Gallus gallus TFAM (Uncharacterized protein)

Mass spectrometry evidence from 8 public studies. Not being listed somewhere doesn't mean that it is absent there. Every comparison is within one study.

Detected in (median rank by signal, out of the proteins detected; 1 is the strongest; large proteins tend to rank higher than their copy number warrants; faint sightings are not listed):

- chondrogenic micromass culture: no. 970 of 5900 (1 study)
- liver: no. 1200 of 5300 (1 study)
- DT40 cells: no. 1200 of 5100 (2 studies, 510 to 1900)
- bursa of Fabricius (Gallus gallus with Reticuloendotheliosis virus): no. 1500 of 5600 (1 study)
- brain: no. 2300 of 6300 (1 study)
- midbrain: no. 3700 of 5800 (1 study)

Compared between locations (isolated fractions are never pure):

- Gallus gallus embryo cells | migrasomes (trypsin) vs cell body | 1.8-fold higher (n=2)